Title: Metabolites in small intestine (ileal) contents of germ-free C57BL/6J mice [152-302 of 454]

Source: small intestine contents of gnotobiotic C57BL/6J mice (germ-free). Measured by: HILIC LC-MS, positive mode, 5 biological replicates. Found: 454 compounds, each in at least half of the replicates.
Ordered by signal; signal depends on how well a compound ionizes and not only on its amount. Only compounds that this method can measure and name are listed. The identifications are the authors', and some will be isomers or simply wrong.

Thr-Val-Lys; Methylguanidine; Pro-Pro; Deoxyguanosine; Pro-Arg; Val-Glu; Phe-Ala; Ser-Ala; Phe-Val; Ser-Val; Thymine; Ala-Thr.
Nicotinic acid; Gly-Pro-Lys; Gly-Arg; Nipecotic acid; Guanosine; Ala-Leu-Lys; Gln-Ala; Gly-Pro-Ala; Phe-Ile; S-Sulfocysteine; Met-Ile; Ile-Ile-Lys.
Alanyl-isoleucine; Aminoadipic acid; His-Ser; His-Gly; Leu-Phe; CAR 4:0; Phe-Leu; Stachydrine; Tyr-Arg; N6-(1-Iminoethyl)-lysine; Gly-Ile-Lys; His-Glu.
N-Methylglutamic acid; Leu-Gln; Thr-Thr; Pyroglutamyl-Met; Methionyl-Valine; Gln-Gln; Thr-Val; GABA; Pro-Lys; Val-Leu-Lys; Aspartylglycyllysine; Thr-Pro-Lys.
Gly-His; Maltotriose; Palmitoyl ethanolamide; Ectoine; Ergothioneine; Ferulic acid methyl ester; Gln-Ile-Lys; Leu-Glu; CAR 5:0; Histamine; His-Met; Glu-Leu.
Asn-Ile-Lys; Met-Lys; CAR 3:0; Gln-Lys; Phe-Pro; LPC O-16:1; gamma-Glutamylglutamine; Arg-Phe; Leu-Ala-Lys; Melezitose; Ser-Leu-Lys; Ala-Ile-Lys.
Arg-Val; Val-Ile-Lys; Lys-Ile; PC 18:2_18:2; Thr-Gly-Lys; Leu-His; Leu-Leu-Lys; Ala-Val-Lys; Pro-His; 4,6-Diamino-5-formamidopyrimidine; Pyroglutamyl-valine; CAR 16:0.
Asn-Phe-Lys; Asparaginyl-arginine; Lys-Leu; His-Asn; Lys-Phe; Gln-Val; S-Succinylcysteine; Asparaginyl-Valine; Deoxyinosine; 7-Methyladenine; Tyr-Ile; LPC 22:1.
Met-Gln; Xanthine; His-Lys; Trp-Ile; Ile-Gly-Lys; Phe-Gln; Gln-Thr; Adenine; Arg-Glu; Ile-Gln; Ala-Asp-Lys; Ala-Gln.
Cer 18:1;O2/18:0; Cyclo(Asn-Pro); Ala-Phe; Indole-6-carboxaldehyde; Phe-Thr; Gly-Glu-Arg; Thr-Ile-Lys; Ser-Pro-Lys; Gly-Glu; Thr-Asp-Lys; Gly-Thr; Tyr-Lys.
Carnosine; Asn-Pro-Lys; Gly-Leu-Lys; PC O-16:0/4:1; Ile-His; Leu-Pro-Lys; Thr-Gln; CAR 4:0;OH; Gln-Leu-Lys; His-Tyr; Valyl-Methionine; Glutaminyl-Glutamic acid.
Tyrosyl-Valine; Ser-Gly; Ala-Ala-Arg; Val-Val-Lys; Ala-Pro-Arg; N-Methylthreonine; Gly-Ile-Arg; His-Pro; Ser-Ile-Lys; LPC 19:0; N-Acetylornithine; Ile-Val-Arg.
5'-Methylthioadenosine; Ala-Leu-Arg; Ala-Glu-Arg; Leu-Glu-Lys; Thr-Leu-Lys; Asn-Gly-Lys; Alanyl-Glutamic acid.